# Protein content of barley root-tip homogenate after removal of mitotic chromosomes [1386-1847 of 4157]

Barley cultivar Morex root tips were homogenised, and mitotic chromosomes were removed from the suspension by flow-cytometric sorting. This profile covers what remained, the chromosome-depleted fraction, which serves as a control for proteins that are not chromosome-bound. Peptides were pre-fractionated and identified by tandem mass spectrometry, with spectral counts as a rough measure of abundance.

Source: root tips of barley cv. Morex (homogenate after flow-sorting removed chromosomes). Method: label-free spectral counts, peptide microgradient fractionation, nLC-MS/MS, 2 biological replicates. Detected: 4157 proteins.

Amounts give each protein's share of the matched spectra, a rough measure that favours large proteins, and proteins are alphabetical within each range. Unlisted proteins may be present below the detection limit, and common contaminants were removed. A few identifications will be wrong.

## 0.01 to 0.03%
Lipase_3 domain-containing protein (A0A287DTW2); tRNA-binding domain-containing protein (A0A287DZM8); tRNA-binding domain-containing protein (A0A287DZQ0); tRNA-binding domain-containing protein (A0A287DZQ7); Uncharacterized protein (A0A287DZS1); DNA helicase (A0A287E491); DNA helicase (A0A287E4B2); Uncharacterized protein (A0A287E9M7); Complex1_49kDa domain-containing protein (A0A287EB95); Cation_ATPase_N domain-containing protein (A0A287EJS4); Dihydrolipoyl dehydrogenase (A0A287EWW2); Dihydrolipoyl dehydrogenase (A0A287EWW9); Dihydrolipoyl dehydrogenase (A0A287EWY0); Uncharacterized protein (A0A287EXR2); Uncharacterized protein (A0A287EXS1); Uncharacterized protein (A0A287EXS8); 40S ribosomal protein S7 (A0A287F1D3); Uncharacterized protein (A0A287F3Q2); Uncharacterized protein (A0A287FCC2); Pyruvate kinase (A0A287FNA0); Pyruvate kinase (A0A287FNA5); Pyruvate kinase (A0A287FNB0); Pyruvate kinase (A0A287FNC8); Pyruvate kinase (A0A287FND8); Uncharacterized protein (A0A287FPI1); Pyruvate phosphate dikinase (A0A287FVF0); Pyruvate phosphate dikinase (A0A287FVF6); Pyruvate phosphate dikinase (A0A287FVF7); Pyruvate phosphate dikinase (A0A287FVF9); Pyruvate phosphate dikinase (A0A287FVG4).
Pyruvate phosphate dikinase (A0A287FVH3); Coatomer subunit delta (A0A287FX33); Lipase_3 domain-containing protein (A0A287G040); Lipase_3 domain-containing protein (A0A287G041); Lipase_3 domain-containing protein (A0A287G044); Uncharacterized protein (A0A287G656); Uncharacterized protein (A0A287G664); Amidophosphoribosyltransferase (A0A287G8X6); Amidophosphoribosyltransferase (A0A287G8Y4); Uncharacterized protein (A0A287G9P1); Uncharacterized protein (A0A287G9U9); Uncharacterized protein (A0A287G9V4); Uncharacterized protein (A0A287G9W6); Uncharacterized protein (A0A287GB61); Uncharacterized protein (A0A287GB70); Uncharacterized protein (A0A287GB98); Uncharacterized protein (A0A287GE48); Uncharacterized protein (A0A287GF09); Uncharacterized protein (A0A287GF82); Uncharacterized protein (A0A287GF84); Uncharacterized protein (A0A287GF99); Uncharacterized protein (A0A287GFA3); RuvB-like helicase (A0A287GJZ3); RuvB-like helicase (A0A287GK04); RuvB-like helicase (A0A287GK05); RuvB-like helicase (A0A287GK10); RuvB-like helicase (A0A287GK11); RuvB-like helicase (A0A287GK27); ABC transporter domain-containing protein (A0A287GMI6); Uncharacterized protein (A0A287GMK1).
Epimerase domain-containing protein (A0A287GML3); Uncharacterized protein (A0A287GMN2); Tr-type G domain-containing protein (A0A287GTJ2); Tr-type G domain-containing protein (A0A287GTJ7); Tr-type G domain-containing protein (A0A287GTL9); C2H2-type domain-containing protein (A0A287GU54); Nucleoside diphosphate kinase (A0A287GUC8); Nucleoside diphosphate kinase (A0A287GUG1); Uncharacterized protein (A0A287GV57); Uncharacterized protein (A0A287GWJ3); Uncharacterized protein (A0A287H7K2); Nop domain-containing protein (A0A287HBV9); EF1_GNE domain-containing protein (A0A287HBW7); Nop domain-containing protein (A0A287HBX7); Uncharacterized protein (A0A287HN36); Uncharacterized protein (A0A287HND5); Uncharacterized protein (A0A287HNE1); Proteasome endopeptidase complex (A0A287HPP4); Proteasome endopeptidase complex (A0A287HPZ3); Proteasome endopeptidase complex (A0A287HPZ9); MI domain-containing protein (A0A287HT99); MI domain-containing protein (A0A287HTA1); Malic enzyme (A0A287I007); Malic enzyme (A0A287I014); NADH dehydrogenase [ubiquinone] flavoprotein 1 mitochondrial (A0A287I018); NADH dehydrogenase [ubiquinone] flavoprotein 1 mitochondrial (A0A287I052); NADH dehydrogenase [ubiquinone] flavoprotein 1 mitochondrial (A0A287I0D5); NADH dehydrogenase [ubiquinone] flavoprotein 1 mitochondrial (A0A287I0E0); Uncharacterized protein (A0A287I3F3); Uncharacterized protein (A0A287I3H8).
Uncharacterized protein (A0A287I3J1); Uncharacterized protein (A0A287I3N8); Uncharacterized protein (A0A287I3P2); Uncharacterized protein (A0A287I3Q5); Importin N-terminal domain-containing protein (A0A287I9Q8); Ribosomal_L18_c domain-containing protein (A0A287IFK7); PCI domain-containing protein (A0A287IJ79); PCI domain-containing protein (A0A287IJ80); Histone H3 (A0A287IKS6); Histone H3 (A0A287IKW2); Histone H3 (A0A287IKW9); Histone H3 (A0A287IKX2); Histone H3 (A0A287IKX4); Glucose-6-phosphate 1-dehydrogenase (A0A287IPN7); Uncharacterized protein (A0A287IRS6); Uncharacterized protein (A0A287IRV4); Aldedh domain-containing protein (A0A287JCK8); Aldedh domain-containing protein (A0A287JCL5); Aldedh domain-containing protein (A0A287JCT7); Aldedh domain-containing protein (A0A287JCX0); Plasma membrane ATPase (A0A287JG03); Sulfotransferase (A0A287JL06); Sulfotransferase (A0A287JL50); Peroxidase (A0A287JSU1); Peroxidase (A0A287JSU7); Uncharacterized protein (A0A287K7K7); tRNA-synt_1 domain-containing protein (A0A287KEH4); tRNA-synt_1 domain-containing protein (A0A287KEJ7); tRNA-synt_1 domain-containing protein (A0A287KEK2); tRNA-synt_1 domain-containing protein (A0A287KEP2).
Uncharacterized protein (A0A287KHB2); Peroxidase (A0A287KS33); Peroxidase (A0A287KS83); DNA helicase (A0A287KYJ7); DNA helicase (A0A287KYK6); DNA helicase (A0A287KYM9); Ubiquitin carboxyl-terminal hydrolase (A0A287KZH3); Ubiquitin carboxyl-terminal hydrolase (A0A287KZI5); Ubiquitin carboxyl-terminal hydrolase (A0A287KZI6); Ubiquitin carboxyl-terminal hydrolase (A0A287KZI7); Ubiquitin carboxyl-terminal hydrolase (A0A287KZJ0); Ubiquitin carboxyl-terminal hydrolase (A0A287KZJ1); Protein ROOT HAIR DEFECTIVE 3 homolog (A0A287L005); Protein ROOT HAIR DEFECTIVE 3 homolog (A0A287L018); Uncharacterized protein (A0A287L1U7); Peroxiredoxin (A0A287LAF9); PALP domain-containing protein (A0A287LD63); PALP domain-containing protein (A0A287LD69); WD_REPEATS_REGION domain-containing protein (A0A287LG02); Uncharacterized protein (A0A287M205); Uncharacterized protein (A0A287M214); Uncharacterized protein (A0A287M216); Uncharacterized protein (A0A287M8Y0); RRM domain-containing protein (A0A287MBL3); RRM domain-containing protein (A0A287MBL6); Uncharacterized protein (A0A287MCL6); Uncharacterized protein (A0A287MCL9); Uncharacterized protein (A0A287MCN0); Uncharacterized protein (A0A287MT79); Uncharacterized protein (A0A287MT82).
Uncharacterized protein (A0A287MT87); Uncharacterized protein (A0A287MT98); Adenylyl cyclase-associated protein (A0A287N4N3); Uncharacterized protein (A0A287N7H2); Uncharacterized protein (A0A287NG65); Uncharacterized protein (A0A287NGM6); Nop domain-containing protein (A0A287NV45); Nop domain-containing protein (A0A287NVC7); Nop domain-containing protein (A0A287NVD2); Protein transport protein SEC23 (A0A287NVF2); Nop domain-containing protein (A0A287NVH6); Nop domain-containing protein (A0A287NVX2); Beta-adaptin-like protein (A0A287NX01); Beta-adaptin-like protein (A0A287NX09); Uncharacterized protein (A0A287NYX4); eIF2B_5 domain-containing protein (A0A287P093); Uncharacterized protein (A0A287P2M4); PKS_AT domain-containing protein (A0A287P4F0); Cation_ATPase_N domain-containing protein (A0A287P785); Cation_ATPase_C domain-containing protein (A0A287P8E0); V-type proton ATPase subunit a (A0A287PBH0); V-type proton ATPase subunit a (A0A287PBV3); V-type proton ATPase subunit a (A0A287PCJ8); tRNA-synt_1e domain-containing protein (A0A287PT45); Purple acid phosphatase (A0A287PY32); Uncharacterized protein (A0A287Q0B2); Uncharacterized protein (A0A287Q0J9); Uncharacterized protein (A0A287Q166); Uncharacterized protein (A0A287Q8L7); GST C-terminal domain-containing protein (A0A287Q8M3).
GST C-terminal domain-containing protein (A0A287Q8Y0); Uncharacterized protein (A0A287Q9B0); Uncharacterized protein (A0A287QCE8); Uncharacterized protein (A0A287QCL0); tRNA-binding domain-containing protein (A0A287QII5); B5 domain-containing protein (A0A287QRB8); B5 domain-containing protein (A0A287QRM1); B5 domain-containing protein (A0A287QRS8); Uncharacterized protein (A0A287QT32); Uncharacterized protein (A0A287R1Y5); Uncharacterized protein (A0A287R1Z6); Uncharacterized protein (A0A287R7I2); Uncharacterized protein (A0A287R7K4); Uncharacterized protein (A0A287R7U7); Uncharacterized protein (A0A287R801); Uncharacterized protein (A0A287R811); Uncharacterized protein (A0A287RBR8); Uncharacterized protein (A0A287RG91); Aldedh domain-containing protein (A0A287RGR7); Aldedh domain-containing protein (A0A287RGY4); Aldedh domain-containing protein (A0A287RH61); Uncharacterized protein (A0A287RL17); Uncharacterized protein (A0A287RLW1); Eukaryotic translation initiation factor 3 subunit E (A0A287RRS2); Epimerase domain-containing protein (A0A287RSK6); Uncharacterized protein (A0A287RTV4); Uncharacterized protein (A0A287RUE0); Epimerase domain-containing protein (A0A287RXR1); Epimerase domain-containing protein (A0A287RY05); Epimerase domain-containing protein (A0A287RY15).
Epimerase domain-containing protein (A0A287RY77); Epimerase domain-containing protein (A0A287RY81); Epimerase domain-containing protein (A0A287RY87); Proteasome subunit alpha type (A0A287S239); DHQ_synthase domain-containing protein (A0A287S284); DHQ_synthase domain-containing protein (A0A287S2A0); DHQ_synthase domain-containing protein (A0A287S2G7); Transmembrane 9 superfamily member (A0A287S6P3); Transmembrane 9 superfamily member (A0A287S6Q1); Transmembrane 9 superfamily member (A0A287S6Y6); Pyruvate dehydrogenase E1 component subunit beta (A0A287S9G2); Pyruvate dehydrogenase E1 component subunit beta (A0A287S9G7); Pyruvate dehydrogenase E1 component subunit beta (A0A287S9L1); Pyruvate dehydrogenase E1 component subunit beta (A0A287S9N1); Pyruvate dehydrogenase E1 component subunit beta (A0A287S9P2); Uncharacterized protein (A0A287SBG6); Citrate synthase (A0A287SHJ5); Uncharacterized protein (A0A287SJA9); Lysine--tRNA ligase (A0A287SM00); Lysine--tRNA ligase (A0A287SM95); Uncharacterized protein (A0A287SNY1); TRASH domain-containing protein (A0A287SQW3); ACB domain-containing protein (A0A287SWE0); ACB domain-containing protein (A0A287SWG7); Acetyltransferase component of pyruvate dehydrogenase complex (A0A287T680); Acetyltransferase component of pyruvate dehydrogenase complex (A0A287T693); Acetyltransferase component of pyruvate dehydrogenase complex (A0A287T6I5); Uncharacterized protein (A0A287T6T1); Uncharacterized protein (A0A287T6Z1); Uncharacterized protein (A0A287T944).
Uncharacterized protein (A0A287T9D0); TPR_REGION domain-containing protein (A0A287TEH8); Proteasome subunit alpha type (A0A287TFZ4); Proteasome subunit alpha type (A0A287TG02); Uncharacterized protein (A0A287TNK4); AAA domain-containing protein (A0A287TY05); Succinate--CoA ligase (A0A287UAN6); Succinate--CoA ligase (A0A287UAS4); Uncharacterized protein (A0A287UDA4); Uncharacterized protein (A0A287UDB6); Uncharacterized protein (A0A287UHU1); Uncharacterized protein (A0A287UZ29); Uncharacterized protein (A0A287UZ45); Uncharacterized protein (A0A287UZ52); Uncharacterized protein (A0A287UZ57); Uncharacterized protein (A0A287UZ62); Uncharacterized protein (A0A287UZ67); Eukaryotic translation initiation factor 3 subunit G (A0A287UZC3); Uncharacterized protein (A0A287UZJ4); S-(hydroxymethyl)glutathione dehydrogenase (A0A287V4Z3); Uncharacterized protein (A0A287V6V0); Dihydrolipoamide acetyltransferase component of pyruvate dehydrogenase complex (A0A287VCH8); Acetyltransferase component of pyruvate dehydrogenase complex (A0A287VCI2); Acetyltransferase component of pyruvate dehydrogenase complex (A0A287VCJ2); Acetyltransferase component of pyruvate dehydrogenase complex (A0A287VCN5); Acetyltransferase component of pyruvate dehydrogenase complex (A0A287VCN6); Acetyltransferase component of pyruvate dehydrogenase complex (A0A287VCP1); Acetyltransferase component of pyruvate dehydrogenase complex (A0A287VCP5); Acetyltransferase component of pyruvate dehydrogenase complex (A0A287VCQ0); Histone domain-containing protein (A0A287VJ97).
Histone domain-containing protein (A0A287VJA0); Histone domain-containing protein (A0A287VJA8); Histone domain-containing protein (A0A287VJK8); NAD(P)-bd_dom domain-containing protein (A0A287VKJ2); 3-oxoacyl-[acyl-carrier-protein] synthase (A0A287VZ53); PKS_KS domain-containing protein (A0A287VZ80); PKS_KS domain-containing protein (A0A287VZ99); Uncharacterized protein (A0A287VZE7); 3-oxoacyl-[acyl-carrier-protein] synthase (A0A287VZT5); PfkB domain-containing protein (A0A287W494); PfkB domain-containing protein (A0A287W4E5); PfkB domain-containing protein (A0A287W4G6); PfkB domain-containing protein (A0A287W543); Formate dehydrogenase mitochondrial (A0A287WDC4); Uncharacterized protein (A0A287WEX5); Uncharacterized protein (A0A287WI11); Pyruvate dehydrogenase E1 component subunit beta (A0A287WK02); Pyruvate dehydrogenase E1 component subunit beta (A0A287WKD0); Pyruvate dehydrogenase E1 component subunit beta (A0A287WKD5); Pyruvate dehydrogenase E1 component subunit beta (A0A287WKE0); PKS_ER domain-containing protein (A0A287WLF1); PKS_ER domain-containing protein (A0A287WLN9); Proteasome subunit alpha type (A0A287WLV1); Uncharacterized protein (A0A287WNA6); Uncharacterized protein (A0A287WNL3); Pyr_redox_2 domain-containing protein (A0A287WUR7); ATP-synt_ab_N domain-containing protein (A0A287WUX8); Uncharacterized protein (A0A287WXE5); Uncharacterized protein (A0A287X1D2); Uncharacterized protein (A0A287X1N0).
Uncharacterized protein (A0A287X1N7); AAA domain-containing protein (A0A287XA14); Histone H3 (A0A287XKM1); Epimerase domain-containing protein (A0A287XUC5); 40S ribosomal protein S27 (A0A287XUG8); Uncharacterized protein (A0A287XWF8); Delta24(25)-sterol reductase (A0A287Y002); Peroxidase (F2CT17); Predicted protein (F2D293); NAD(P)H dehydrogenase (quinone) (F2DLD4); 40S ribosomal protein S21 (F2E931); 40S ribosomal protein S27 (F2EFD1); 40S ribosomal protein S7 (F2EG94); Predicted protein (F2EJZ0); ATP citrate synthase (LOC123395561); Proteasome subunit alpha type (LOC123399784); Succinate--CoA ligase (LOC123401334); Isocitrate dehydrogenase (LOC123401360); H(+)-exporting diphosphatase (LOC123401439); ribose-phosphate diphosphokinase (LOC123402152); glutathione transferase (LOC123402525); Proteasome subunit alpha type (LOC123404604); Predicted protein (LOC123404804); Formate dehydrogenase mitochondrial (LOC123407279); Predicted protein (LOC123407310); Proteasome subunit alpha type (LOC123407500); Predicted protein (LOC123407681); 20 kDa chaperonin, chloroplastic (LOC123407855); fructokinase (LOC123408080); Pyruvate dehydrogenase E1 component subunit beta (LOC123409985).
GDP-L-fucose synthase (LOC123410203); Glutathione S-transferase (LOC123410727); Succinate dehydrogenase [ubiquinone] iron-sulfur subunit mitochondrial (LOC123411184); Predicted protein (LOC123411823); monodehydroascorbate reductase (NADH) (LOC123413656); Predicted protein (LOC123424850); V-type proton ATPase subunit H (LOC123425756); Histone H3 (LOC123426873); Coatomer subunit epsilon (LOC123427630); Predicted protein (LOC123428006); ER membrane protein complex subunit 1 (LOC123428688); Peroxidase (LOC123431304); VWFA domain-containing protein (LOC123431454); Mitochondrial carnitine/acylcarnitine carrier-like protein (LOC123435981); Nucleoside diphosphate kinase (LOC123439206); Peroxidase (LOC123439772); Importin N-terminal domain-containing protein (LOC123441193); Pyruvate phosphate dikinase (LOC123441591); Predicted protein (LOC123443387); Predicted protein (LOC123443424); Ubiquitin carboxyl-terminal hydrolase (LOC123443726); Predicted protein (LOC123443826); Pentacotripeptide-repeat region of PRORP domain-containing protein (LOC123443883); Protein SGT1 homolog (LOC123443917); Predicted protein (LOC123444266); Proteasome subunit alpha type (LOC123444315); Methyltransferase (LOC123445117); Predicted protein (LOC123445361); Predicted protein (LOC123445656); NAD(P)H dehydrogenase (quinone) (LOC123446643).
CBS domain-containing protein (LOC123447705); non-specific serine/threonine protein kinase (LOC123447973); Uncharacterized protein (LOC123448213); Predicted protein (LOC123448266); Nop domain-containing protein (LOC123448571); Eukaryotic translation initiation factor 2 subunit beta (LOC123448713); methionine--tRNA ligase (LOC123449309); cysteine--tRNA ligase (LOC123449680); Apyrase (LOC123449952); Epimerase domain-containing protein (LOC123450602); non-specific serine/threonine protein kinase (LOC123451970); Predicted protein (LOC123452599); Citrate synthase (M0UG18); Uncharacterized protein (M0UNQ9); Epimerase domain-containing protein (M0V589); Uncharacterized protein (M0VID3); Probable 6-phosphogluconolactonase (M0VYC1); Uncharacterized protein (M0WA37); RRM domain-containing protein (M0WJV7); Uncharacterized protein (M0WSS9); PKS_AT domain-containing protein (M0WY96); PCI domain-containing protein (M0WYN7); Uncharacterized protein (M0XIV0); Protein ROOT HAIR DEFECTIVE 3 homolog (M0XJR1); S1 motif domain-containing protein (M0XM53); Adenylyl cyclase-associated protein (M0XNN4); Protein kinase domain-containing protein (M0XT28); L-lactate dehydrogenase (M0XT99); Acetyltransferase component of pyruvate dehydrogenase complex (M0XUB1); Uncharacterized protein (M0XWK0).
PABS domain-containing protein (M0Y8M7); Uncharacterized protein (M0YB72); Uncharacterized protein (M0YJS4); Uncharacterized protein (M0YS04); NADH dehydrogenase subunit 7 (nad7).

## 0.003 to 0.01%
Xylose isomerase (A0A287HAC0); Thioredoxin domain-containing protein (A0A287HGF8); LRRNT_2 domain-containing protein (A0A287HRP7); Pyruvate kinase (A0A287HZF0); Uncharacterized protein (A0A287I7U3); Fructose-bisphosphate aldolase (A0A287JXM2); V-type proton ATPase subunit (A0A287L129); Tr-type G domain-containing protein (A0A287LLQ8); Tr-type G domain-containing protein (A0A287LLQ9); Glutamate decarboxylase (A0A287N4K1); Serine hydroxymethyltransferase (A0A287N7Q4); Alcohol dehydrogenase (A0A287NDG1); Alcohol dehydrogenase (A0A287NDG7); Alcohol dehydrogenase (A0A287NDJ9); Transmembrane 9 superfamily member (A0A287NEY9); Transmembrane 9 superfamily member (A0A287NEZ4); Transmembrane 9 superfamily member (A0A287NF41); Transmembrane 9 superfamily member (A0A287NFE6); Uncharacterized protein (A0A287P720); Uncharacterized protein (A0A287P725); Uncharacterized protein (A0A287P727).
Uncharacterized protein (A0A287P731); Uncharacterized protein (A0A287P882); FAD_binding_3 domain-containing protein (A0A287PLR5); FAD_binding_3 domain-containing protein (A0A287PLS0); FAD_binding_3 domain-containing protein (A0A287PM26); Cysteine synthase (A0A287Q895); Cysteine synthase (A0A287Q898); Uncharacterized protein (A0A287Q8S2); Uncharacterized protein (A0A287Q8T3); GST C-terminal domain-containing protein (A0A287Q8T6); Cysteine synthase (A0A287Q8X7); Cysteine synthase (A0A287Q8Y3); Uncharacterized protein (A0A287Q945); Uncharacterized protein (A0A287Q9H2); Proteasome subunit beta (A0A287RUD7); Proteasome subunit beta (A0A287RUW1); Uncharacterized protein (A0A287RUW8); Uncharacterized protein (A0A287RUY4); Uncharacterized protein (A0A287RV69); Uncharacterized protein (A0A287UKW4); Uncharacterized protein (A0A287USD5).
Uncharacterized protein (A0A287USG1); Thioredoxin domain-containing protein (A0A287VRV4); Thioredoxin domain-containing protein (A0A287VRY1); Thioredoxin domain-containing protein (A0A287VRY6); Thioredoxin domain-containing protein (A0A287VS39); Thioredoxin domain-containing protein (A0A287VSC1); MitMem_reg domain-containing protein (A0A287WF41); MitMem_reg domain-containing protein (A0A287WFC9); PEROXIDASE_4 domain-containing protein (A0A287WLW1); Kinesin motor domain-containing protein (A0A287WN36); Kinesin-like protein (A0A287WN52); Kinesin motor domain-containing protein (A0A287WN64); Kinesin motor domain-containing protein (A0A287WN65); Kinesin motor domain-containing protein (A0A287WN68); Kinesin-like protein (A0A287WNE0); Kinesin motor domain-containing protein (A0A287WNH4); VOC domain-containing protein (A0A287X5M1); Alcohol dehydrogenase (Adh1); Predicted protein (LOC123405501); Thioredoxin (LOC123426156); Predicted protein (LOC123446972).
SEC7 domain-containing protein (LOC123449160); LRRNT_2 domain-containing protein (M0W7S2); Transmembrane 9 superfamily member (M0WU58); MPN domain-containing protein (M0ZB30).